## Amuc_0533, Uncharacterized protein in Akkermansia muciniphila [B2UP01]

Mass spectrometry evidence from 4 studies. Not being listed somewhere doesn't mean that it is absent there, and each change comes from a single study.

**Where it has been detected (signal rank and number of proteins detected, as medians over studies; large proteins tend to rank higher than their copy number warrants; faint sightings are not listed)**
- cultured cells [#340 of 1100 (2 studies, 180 to 490)]
- feces (Mus musculus with Bacteroides caecimuris with Akkermansia muciniphila) [#2000 of 3900 (1 study)]

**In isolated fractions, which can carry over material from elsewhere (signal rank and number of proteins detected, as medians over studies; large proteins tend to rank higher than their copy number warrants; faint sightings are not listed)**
- cultured cells, extracellular vesicles [#82 of 1200 (1 study)]

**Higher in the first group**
- feces of gnotobiotic mice colonized with Bacteroides caecimuris | added Akkermansia muciniphila vs Bacteroides caecimuris alone, in control mice | quantified only in wild type, +Akkermansia (n=6)
- feces of gnotobiotic mice colonized with Bacteroides caecimuris | added Akkermansia muciniphila vs Bacteroides caecimuris alone, in Hsp60-deleted mice | quantified only in Hsp60 deletion, +Akkermansia (n=6)

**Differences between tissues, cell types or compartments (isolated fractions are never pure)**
- secreted fractions of Akkermansia muciniphila culture medium | extracellular vesicles vs EV-free supernatant | 4.2× higher (n=3)